Labeo rohita ROHU_007239 Myosin-9 isoform X1 [A0A498MEV5]

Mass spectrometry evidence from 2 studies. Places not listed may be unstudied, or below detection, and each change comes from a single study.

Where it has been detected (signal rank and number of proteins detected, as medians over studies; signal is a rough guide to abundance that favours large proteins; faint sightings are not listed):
• kidney	rank 3 of 820 (1 study)
• kidney (Labeo rohita with Edwardsiella tarda)	rank 7 of 660 (1 study)
• intestine	rank 240 of 2000 (1 study)